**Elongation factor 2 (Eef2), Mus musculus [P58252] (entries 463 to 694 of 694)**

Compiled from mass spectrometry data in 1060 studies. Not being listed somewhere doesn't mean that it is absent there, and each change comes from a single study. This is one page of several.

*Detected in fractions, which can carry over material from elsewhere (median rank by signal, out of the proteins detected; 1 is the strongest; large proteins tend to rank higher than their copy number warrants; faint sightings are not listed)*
• heart left ventricle, soluble fraction  #95 of 3800 (1 study)
• embryonic stem cells, nuclear extract  #88 of 3200 (2 studies, 40 to 140)
• GT1-7 cells, mitochondria  #93 of 3400 (1 study)
• skeletal muscle, cytosol  #63 of 1500 (1 study)
• GT1-7 cells, light organelle pellet  #100 of 3500 (1 study)
• 8661 pancreatic cancer cells, culture medium  #87 of 2600 (1 study)
• embryonic tissues, ribosomes  #43 of 570 (1 study)
• bone marrow neutrophils, neutrophil extracellular traps (Mus musculus with SFTS virus)  #120 of 4200 (1 study)
• fibroblasts, culture medium  #82 of 1900 (2 studies, 79 to 84)
• bone marrow, membranes  #170 of 8500 (1 study)
• brain endothelial cells, extracellular vesicles  #130 of 4900 (1 study)
• gonadal white adipocytes, culture medium  #160 of 6900 (1 study)
• cerebral cortex, cytosol  #180 of 8200 (1 study)
• liver, extracellular matrix  #100 of 2800 (1 study)
• 3T3-J2 fibroblasts, culture medium  #65 of 1100 (1 study)
• early differentiated embryonic stem cells, chromatin  #130 of 4200 (1 study)
• retina photoreceptor segments, photoreceptor segments  #110 of 3000 (1 study)
• cortical neurons, axons  #74 of 1100 (1 study)
• induced regulatory T cells, cell surface  #110 of 2400 (1 study)
• neocortex, polysomes  #98 of 2000 (1 study)
• hippocampus, cytosol  #200 of 7800 (1 study)
• heart, decellularized extracellular matrix  #120 of 2600 (1 study)
• tail tendon, soluble fraction  #110 of 2600 (1 study)
• brain, synaptoneurosomes  #150 of 4300 (1 study)
• skeletal muscle, soluble fraction  #130 of 3100 (1 study)
• Melan-A cells, extracellular vesicles  #69 of 830 (1 study)
• MC3T3-E1 cells, matrix vesicles  #97 of 1600 (1 study)
• lens, cytoskeleton  #34 of 200 (1 study)
• RAW264.7 cells, phagosomes  #130 of 2800 (1 study)
• K7M2 cells, extracellular vesicles  #67 of 700 (1 study)
• brain, amyloid plaques  #63 of 610 (1 study)
• B16-F10 cells, protein aggregates  #95 of 1400 (1 study)
• T cells, extracellular vesicles  #65 of 620 (1 study)
• lung, soluble fraction  #120 of 1900 (1 study)
• embryonic fibroblasts, chromatin gradient fraction 4  #120 of 1900 (1 study)
• primary hepatocytes, culture medium  #140 of 2900 (1 study)
• lung, integral membranes  #130 of 2200 (1 study)
• cultured cancer cell lines, extracellular vesicles  #100 of 1400 (1 study)
• mouse embryonic fibroblasts, extracellular vesicles  #53 of 380 (1 study)
• pancreas, extracellular matrix-enriched fraction  #96 of 1200 (1 study)
• MIN6 cells, culture medium  #91 of 1100 (1 study)
• urinary bladder, integral membranes  #120 of 1800 (1 study)
• tail tendon, high salt/SDS extract  #94 of 1100 (1 study)
• triceps brachii muscle, myofibrillar fraction  #60 of 460 (1 study)
• placenta, extracellular vesicles  #100 of 1200 (1 study)
• retina outer nuclear layer, outer nuclear layer  #160 of 3200 (1 study)
• reprogrammed hepatocytes, culture medium  #120 of 1700 (1 study)
• brain, synaptic vesicles  #170 of 3100 (1 study)
• embryonic fibroblasts, chromatin gradient fraction 2  #130 of 1900 (1 study)
• pancreatic cancer cells, cell surface  #74 of 590 (1 study)
• embryonic stem cells, nucleus  #200 of 4200 (3 studies, 10 to 270)
• pancreatic stellate cells, culture medium  #50 of 260 (1 study)
• skeletal muscle, myofibrillar fraction  #100 of 1100 (1 study)
• brain microvessels, microvascular fragments  #300 of 9100 (1 study)
• brain, membranes  #200 of 3700 (4 studies, 120 to 890)
• MC3T3-E1 osteoblasts, extracellular vesicles  #85 of 650 (1 study)
• liver, membranes  #200 of 3500 (1 study)
• hippocampus, FACS-sorted mossy fiber synaptosomes  #170 of 2400 (1 study)
• primary neurons, culture medium  #76 of 470 (1 study)
• bronchoalveolar lavage fluid, extracellular vesicles  #53 of 220 (1 study)
• B16-F10 cells, extracellular vesicles  #140 of 1400 (2 studies, 130 to 140)
• lung, insoluble fraction  #160 of 2000 (1 study)
• brain, extracellular vesicles  #170 of 2100 (3 studies, 22 to 540)
• cerebral cortex, synaptosomes  #290 of 6400 (2 studies, 120 to 470)
• lung, nuclear extract  #320 of 7400 (1 study)
• cerebellar neurons, axons  #120 of 1100 (1 study)
• embryonic fibroblasts, chromatin gradient fraction 3  #120 of 990 (1 study)
• B16-F1R2 cells, extracellular vesicles  #150 of 1500 (1 study)
• intestine, integral membranes  #170 of 1900 (1 study)
• forebrain, ribosome-enriched fraction  #82 of 400 (1 study)
• kidney, extracted fraction  #200 of 2300 (1 study)
• thymus, ribosomes  #63 of 230 (1 study)
• hippocampus, soluble fraction  #160 of 1500 (1 study)
• cerebral cortex, synaptoneurosomes  #320 of 5500 (2 studies, 110 to 530)
• primary hepatocytes, insoluble fraction  #200 of 2200 (1 study)
• B16-F1 cells, extracellular vesicles  #180 of 1500 (1 study)
• liver, nuclear extract  #380 of 6500 (1 study)
• brown adipocytes, mitochondria  #270 of 3200 (1 study)
• 67NR cells, extracellular vesicles  #110 of 510 (1 study)
• spinal cord, insoluble fraction  #300 of 3800 (1 study)
• M1 myeloid leukemia cells, cell surface  #140 of 800 (1 study)
• inferior colliculus, synaptosome-enriched P2 fraction  #340 of 4700 (1 study)
• hippocampus, plaque penumbra 2  #100 of 440 (1 study)
• embryonic stem cells, chromatin  #290 of 3400 (6 studies, 84 to 760)
• HCA1 hepatocellular carcinoma cells, extracellular vesicles  #120 of 560 (1 study)
• pancreatic ductal adenocarcinoma cells, integrin adhesion complexes  #110 of 420 (1 study)
• brain, synaptosomes  #220 of 1800 (1 study)
• hippocampus, synaptosomes  #330 of 3900 (6 studies, 150 to 570)
• mast cell intracellular traps, secretome  #110 of 440 (1 study)
• lung, extracellular vesicles  #280 of 2600 (1 study)
• hippocampus, P2 membrane fraction  #300 of 2900 (1 study)
• brain and spinal cord, myelin  #380 of 4400 (1 study)
• liver, nucleus  #300 of 2800 (1 study)
• cerebellum, synaptic membranes  #320 of 3000 (1 study)
• kidney, integral membranes  #250 of 1700 (1 study)
• Engelbreth-Holm-Swarm sarcoma, extracellular matrix  #240 of 1600 (1 study)
• embryonic stem cells, mitotic chromosomes  #330 of 3100 (1 study)
• C2C12 cells, nucleus  #460 of 5800 (1 study)
• prefrontal cortex, synaptic membranes  #350 of 3100 (1 study)
• bone marrow-derived dendritic cells, phagosomes  #300 of 2300 (1 study)
• RAW264.7 cells, extracellular vesicles  #200 of 930 (1 study)
• skeletal muscle, insoluble fraction  #280 of 1800 (1 study)
• heart, membranes  #420 of 3800 (2 studies, 160 to 690)
• liver, mitochondria  #330 of 2200 (5 studies, 82 to 650)
• embryonic stem cells, acid-extracted histones  #250 of 1200 (1 study)
• dental epithelium, cytoplasm  #210 of 790 (1 study)
• synaptosomes  #350 of 2300 (2 studies, 330 to 380)
• triceps brachii muscle, soluble fraction  #200 of 720 (1 study)
• striatum synaptosomes, synaptosomes  #370 of 2500 (1 study)
• skeletal muscle, integral membranes  #250 of 1100 (1 study)
• heart, mitochondria  #310 of 1700 (5 studies, 250 to 520)
• hippocampus, synaptic membranes  #420 of 2900 (1 study)
• forebrain, integral membranes  #350 of 1900 (1 study)
• RAW264.7 cells, exosomes  #230 of 790 (1 study)
• prostate dorsolateral lobe, extracellular matrix  #290 of 1200 (1 study)
• cerebral cortex, synaptic fraction  #340 of 1700 (1 study)
• pluripotent stem cells, chromatin  #640 of 5600 (1 study)
• kidney, nuclear extract  #720 of 7200 (1 study)
• brain, myelin  #350 of 1600 (1 study)
• striatum, synaptic membranes  #480 of 2700 (2 studies, 280 to 670)
• heart, integral membranes  #310 of 1100 (1 study)
• brain, mitochondria  #460 of 2400 (3 studies, 390 to 500)
• splenic dendritic cells, plasma membrane  #360 of 1400 (1 study)
• striatum, synaptosomes  #880 of 7800 (1 study)
• bone marrow-derived macrophages, phagosomes  #530 of 2100 (1 study)
• brain, nucleus  #680 of 3100 (1 study)

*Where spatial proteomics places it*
• cytoplasm  liver
• cytosol  RAW264.7 cells

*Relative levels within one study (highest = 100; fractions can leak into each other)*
• blastocyst 100, morula 72, 4-cell embryo 45, 8-cell embryo 42, down to germinal vesicle oocytes 35
• liver 100, kidney 59, brain 38
• intestinal crypt (Paneth cell-enriched) 100, intestinal villus 78, intestinal smooth muscle 47
• thymus 100, spleen 64, lung 26, kidney 12
• liver nucleus 100, brain nucleus 39, brain pericentric heterochromatin 5, liver pericentric heterochromatin 4
• cultured microglia 100, BV-2 cells 81, microglia 32
• liver 100, kidney 64, brain 40
• bone marrow 100, spleen 88, stomach 75, skeletal muscle 67, down to small intestine 17
• paw skin 100, dorsal root ganglion 43, dorsal spinal cord 27, sciatic nerve 27
• fractions of neural stem cells: cytosol 100, whole 58, nucleus 15
• fractions of 4T1 cells: large extracellular vesicles 100, 2800 g pellet 77, blebbisomes 75, small extracellular vesicles 69, down to motile vesicles 43

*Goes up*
• conditioned medium of lethally irradiated mouse 3T3-J2 fibroblast feeder cells | low-quality vs standard-quality feeder layer, medium at 6 h | 1.5× (n=3)
• conditioned medium of lethally irradiated mouse 3T3-J2 fibroblast feeder cells | low-quality vs standard-quality feeder layer, medium at 16 h | 1.5× (n=3)
• amniotic fluid of mouse fetuses | day 17 vs day 15 | 3.2× (n=3)
• primary B cells from mouse lymph nodes, activated in culture | LPS + IL-4 stimulation vs naive | 2.3× (n=3)
• primary B cells from mouse lymph nodes | activated vs naive | 3× (n=3)
• CD19+ B cells sorted from lymph nodes of adult C57BL/6 mice | LPS and IL-4 (24 h) vs naive | 2.4× (n=3)
• B cells purified from lymph nodes of adult C57BL/6 mice | anti-CD40 (40 h) vs naive | 1.6× (n=3)
• B cells purified from lymph nodes of adult C57BL/6 mice | anti-CD40 + IL-4 (40 h) vs naive | 2× (n=3)
• B cells purified from lymph nodes of adult C57BL/6 mice | anti-IgM (40 h) vs naive | 2.7× (n=3)
• B cells purified from lymph nodes of adult C57BL/6 mice | anti-IgM + anti-CD40 (40 h) vs naive | 2.7× (n=3); this study has 2 more such comparisons
• blastocysts from C57BL/6J female x PWK/PhJ male mice, cultured in vitro from 8-cell embryos vs full-grown oocytes of C57BL/6J female mice | blastocyst vs full-grown oocyte | 1.9× (n=2)
• crude mitochondrial fraction from brown adipose tissue of adult mice | cold (6 °C) for 3 days vs thermoneutrality (30 °C) | 2.2× (n=3)
• crude mitochondrial fraction from brown adipose tissue of adult mice | cold (6 °C) for 7 days vs thermoneutrality (30 °C) | 2.6× (n=3)
• mouse embryonic fibroblasts and early iPSC colonies during reprogramming with Yamanaka factors | day 3 vs day 0 of reprogramming, CYLD-deficient | 1.7× (n=3)
• mouse embryonic stem cells (E14TG2a) differentiated towards epiblast-like cells | 48 h of epiblast-like cell induction vs untreated | 1.6× (n=4)
• mouse E14Tg2a embryonic stem cells | serum/LIF steady state vs 2iL ground state | 1.8× (n=3)
• ribosome-associated proteins enriched by RAPIDASH from mouse E14 embryonic stem cells vs ribosome-containing sucrose cushion pellet from mouse E14 embryonic stem cells | RAPIDASH eluate vs sucrose cushion pellet | 1.4× (n=3)
• epiblast-like cells differentiated for 48 h from mouse J1 embryonic stem cells vs naive mouse J1 embryonic stem cells cultured in 2i/LIF | epiblast-like cells (48 h differentiation) vs naive embryonic stem cells, both wild type | 1.7× (n=3)
• mouse embryonic stem cell-derived gastruloids | 72 h vs 0 h | 1.6× (n=3)
• mitochondria isolated from liver of adult C3H/HeJ mice | DEN-induced tumor vs saline-treated liver | 1.9× (n=8)
• lung of adult male C57BL/6 mice | LPS vs saline control | 1.5× (n=3)
• lung of adult male C57BL/6 mice | LPS plus insulin vs saline control | 1.5× (n=3)
• cultured primary mouse mast cells | IgE, IL-4 and IL-33 vs untreated | 1.5× (n=4)
• naive CD4+ T cells purified from spleens of mice | 24 h activation with anti-CD3/CD28 vs resting, young mice | 2.4× (n=3)
• flow-sorted splenic CD4+ T cells from Plasmodium chabaudi-infected mice at day 6 of infection | activated (CD11a-positive) vs control (CD11a-negative) CD4+ T cells, in wild-type mice | 1.7× (n=3)
• flow-sorted splenic CD4+ T cells from Plasmodium chabaudi-infected mice at day 6 of infection | activated (CD11a-positive) vs control (CD11a-negative) CD4+ T cells, in P2rx7 knockout mice | 1.7× (n=3)
• tears of adult female mice | corneal abrasion (18 h) vs basal, in Pax6+/+ mice | 1.6× (n=5)

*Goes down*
• secreted proteins in concentrated culture supernatant of mouse 9091 pancreatic cancer cells | trametinib plus nintedanib (7 days) vs untreated | 1.8× (n=3)
• naive CD4 T cells from mouse lymph nodes, FACS sorted and activated for 20 h on plate-bound anti-CD3 and anti-CD28 | Cmtr1 conditional knockout vs control | 1.4× (n=4)
• single pre-implantation mouse embryos | mTOR inhibitor (5 days) vs normal E4.5 | 2× (n=4)
• brain of C57BL/6J mice | 4 weeks vs 1 week of age | 1.8× (n=9)
• mouse C3H10T1/2 cells | Acly shRNA knockdown vs control | 1.5× (n=3)
• cochleae of male BALB/c mice vs cochleae of adult male BALB/c mice | neonatal vs normal-hearing adult | 1.8× (n=3)
• EpCAM+ colonic epithelial cells sorted from distal colon of C57BL/6 mice | wild-type C. rodentium-attached cells (6 dpi) vs uninfected | 1.5× (n=3)
• EpCAM+ colonic epithelial cells sorted from distal colon of C57BL/6 mice | CRM12 C. rodentium-attached cells (6 dpi) vs uninfected | 1.6× (n=3)
• EpCAM+ colonic epithelial cells sorted from distal colon of C57BL/6 mice | C. rodentium-attached vs non-attached cells, wild-type infection at 6 dpi | 1.4× (n=3)
• EpCAM+ colonic epithelial cells sorted from distal colon of C57BL/6 mice | C. rodentium-attached vs non-attached cells, CRM12 infection at 6 dpi | 1.5× (n=3)
• mouse embryonic fibroblasts and early iPSC colonies during reprogramming with Yamanaka factors | CYLD-deficient vs wild-type, day 3 of reprogramming | 2× (n=3)
• mouse embryonic fibroblasts and early iPSC colonies during reprogramming with Yamanaka factors | CYLD-deficient vs wild-type, day 4 of reprogramming | 2.1× (n=3)
• chromatin purified by SPACE from 46C mouse embryonic stem cells | 2i + LIF medium vs serum + LIF medium | 2.1× (n=2)
• mouse E14 embryonic stem cells | mTOR inhibitor (24 h) vs untreated | 1.5× (n=3)
• mouse E14 embryonic stem cells | mTOR inhibitor (48 h) vs untreated | 1.6× (n=3)
• whole lenses of postnatal day 30 C57BL/6J mice vs whole lenses of postnatal day 1 C57BL/6J mice | postnatal day 30 vs postnatal day 1, wild type | 1.3× (n=3)
• mouse MH22a hepatoma cells | tirapazamine-resistant subline (kept in 5 µM tirapazamine) vs parental line | 1.4× (n=3)
• oocyte-like cells (mini-oocytes) induced in culture from mouse embryonic stem cells vs fully grown oocytes collected from ovaries of mice | 4F mini-oocytes (day 21) vs in vivo fully grown oocytes | 2.4× (n=3)
• oocyte-like cells (mini-oocytes) induced in culture from mouse embryonic stem cells vs fully grown oocytes collected from ovaries of mice | 8F mini-oocytes (day 21) vs in vivo fully grown oocytes | 2.1× (n=3)
• sorted male germ cells from mouse testis | zygotene vs leptotene spermatocytes | 1.7× (n=3)

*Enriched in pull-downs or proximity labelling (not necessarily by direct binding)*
• affinity pull-downs from cultured mouse cells | TBK1 pull-down vs GFP alone | 2.2× (n=8)
• affinity pull-downs from cultured mouse cells | TUBA4A pull-down vs GFP alone | 3.4× (n=8)
• streptavidin pull-downs of BirA*-fusion proximity labeling in mouse embryonic fibroblasts (MEFs) | BirA*-Roquin-1 pull-down vs BirA* alone | 2.4× (n=4)
• anti-HDAC6 pull-downs from mouse fibroblast cells | HDAC6 pull-down in wild-type vs HDAC6 knockout cells, both treated with cytochalasin D | 2.2× (n=3)
• TRAP eluates from hearts of RiboTag mice | HA ribosome pull-down vs control without HA, after transverse aortic constriction | 3.5× (n=4)
• streptavidin pull-downs from mouse P19 cells expressing gamma1-COP-ultraID vs streptavidin pull-downs from mouse P19 cells expressing ultraID-Ago2 | gamma1-COP-ultraID pull-down vs Ago2-ultraID pull-down, mock-treated | 2.1× (n=3)
• streptavidin pull-downs from mouse P19 cells expressing gamma2-COP-ultraID vs streptavidin pull-downs from mouse P19 cells expressing ultraID-Ago2 | gamma2-COP-ultraID pull-down vs Ago2-ultraID pull-down, mock-treated | 2.2× (n=3)

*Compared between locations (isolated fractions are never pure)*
• Mus musculus 4T1 cells | big EVs vs small EVs | 2× higher (n=3)
• extracellular vesicles from mouse 4T1 breast cancer cells | MoVes vs large EVs | 2.6× lower (n=3)
• Mus musculus brain | MDVs vs parental mitochondria, PINK1 knockout | 3.9× lower (n=3)
• Mus musculus | brain capillary fraction vs whole brain lysate | 4.3× lower (n=4)
• Mus musculus | dorsal spinal cord vs dorsal root ganglia | 1.6× lower (n=6)
• laser-capture microdissected regions of mouse small intestine | crypt region (Paneth cell-enriched) vs smooth muscle | 2.2× higher (n=3)
• Mus musculus | kidney vs brain | 1.5× higher (n=2)
• Mus musculus | kidney vs brain | 1.6× higher (n=2)
• Mus musculus nuclear extract | kidney vs liver, ZT4 | 1.9× lower (n=3)
• heart tissue of mice | left atrium vs left ventricle | 1.5× lower (n=3)
• Mus musculus | liver vs brain | 2.7× higher (n=2)
• Mus musculus liver | pericentric heterochromatin vs whole nuclei, liver | 19× lower (n=3)
• Mus musculus | liver vs brain | 2.5× higher (n=2)
• Mus musculus | lung vs kidney | 1.8× higher (n=3)
• Mus musculus membranes | lung vs liver | 2.1× lower (n=3)
• mouse neural stem cells | nucleus vs whole cell input | 3.9× lower (n=4)
• mouse neural stem cells | nucleus vs cytosol | 6.8× lower (n=4)
• Mus musculus | preCFU-E vs preMegE, both wild type | 1.7× higher (n=3)
• Mus musculus | outer nuclear layer vs photoreceptor segments, in control mice | 1.6× lower (n=6)
• myosin-heavy-chain-immunolabeled, laser-microdissected skeletal muscle fibers from soleus and tibialis anterior of wild-type mice | type IIb vs type I fibers | 1.5× higher (n=15)
• Mus musculus | epithelial cell-enriched fraction vs whole jejunum tissue | 1.7× lower (n=9)
• Mus musculus T-cell blasts | exosomes vs parental cell lysate | 1.6× higher (n=3)

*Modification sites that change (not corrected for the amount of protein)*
• S502 phosphorylation (P58252): ULK1/ULK2 double knockout mouse embryonic fibroblasts | HBSS starvation (1 h) vs fed DMEM, in ULK1-re-expressing cells | 1.8× higher (n=5)
• S502 phosphorylation (P58252): hippocampus of adult male C57BL/6N mice | pilocarpine-induced status epilepticus vs mock treatment, both 4 h after, diazepam given to both | 1.4× higher (n=4)
• S502 phosphorylation (P58252): quiescent primary lung fibroblasts from mice, grown to confluence in culture | 32 °C vs 37 °C, both in 350 mOsm/l medium | 2.5× lower (n=2)
• T435 phosphorylation (P58252): mouse Ba/F3 pro-B cells expressing JAK2 | EPO vs untreated, wild-type JAK2 | quantified only in WT untreated (n=4)
• T435 phosphorylation (P58252): ULK1/ULK2 double knockout mouse embryonic fibroblasts | HBSS starvation (1 h) vs fed DMEM, in ULK1-re-expressing cells | 1.8× higher (n=5)
• T57 phosphorylation (P58252): 3T3-L1 adipocytes differentiated in culture from fibroblasts | insulin stimulation vs no insulin, both untreated | 5.9× lower (n=4)
• T57 phosphorylation (UID62929): mouse IB10 embryonic stem cells | 0.1 Gy X-rays vs unirradiated, 0.5 h after irradiation | 1.6× lower (n=6)
• T57 phosphorylation (UID62929): mouse IB10 embryonic stem cells | 1 Gy X-rays vs unirradiated, 4 h after irradiation | 1.5× lower (n=6)
• T57 phosphorylation (UID62929): mouse IB10 embryonic stem cells | 0.1 Gy X-rays vs unirradiated, 24 h after irradiation | 2× lower (n=6)
• T57 phosphorylation (P58252): hippocampus of adult male C57BL/6N mice | pilocarpine-induced status epilepticus vs mock treatment, both 4 h after, diazepam given to both | 1.6× lower (n=4)
• T57 and/or T59 phosphorylation (P58252): mouse 3T3-L1 adipocytes differentiated in culture | insulin (100 nM, 10 min) vs no insulin, in dexamethasone-treated cells | 7.2× lower (n=4)
• T57 and/or T59 phosphorylation (P58252): mouse 3T3-L1 adipocytes differentiated in culture | chronic insulin vs untreated, both insulin-stimulated | 7× lower (n=4)
• T57 and/or T59 phosphorylation (P58252): mouse 3T3-L1 adipocytes differentiated in culture | antimycin A vs untreated, both insulin-stimulated | 3.9× higher (n=4)
• T57 and/or T59 phosphorylation (P58252): mouse 3T3-L1 adipocytes differentiated in culture | chronic insulin vs untreated, both unstimulated | 8.7× lower (n=4); this study has 2 more such comparisons
• T57+T59 phosphorylation (P58252): cortex of 4-6 week-old mice | TrkC D240A;D242A knock-in vs wild type | 1.5× higher (n=4)
• T59 phosphorylation (P58252): 3T3-L1 adipocytes differentiated in culture from fibroblasts | insulin stimulation vs no insulin, both untreated | 6× lower (n=4)
• T59 phosphorylation (P58252): hippocampus of adult male C57BL/6N mice | pilocarpine-induced status epilepticus vs mock treatment, both 4 h after, diazepam given to both | 1.4× lower (n=4)